Mitochondrial dicarboxylate/tricarboxylate transporter DTC (LOC107938355), Gossypium hirsutum

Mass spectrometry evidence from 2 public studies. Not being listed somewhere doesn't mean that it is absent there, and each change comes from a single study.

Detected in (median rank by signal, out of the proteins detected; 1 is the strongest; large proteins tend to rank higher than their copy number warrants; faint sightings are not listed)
- mature pollen: no. 310 of 4400 (1 study)
- pollen, binucleate microspore stage: no. 950 of 4500 (1 study)
- pollen: no. 550 of 810 (1 study)
- pollen, tetrad stage: no. 1800 of 4400 (1 study)
- leaf: no. 1900 of 3000 (1 study)
- pollen, uninucleate microspore stage: no. 2600 of 4400 (1 study)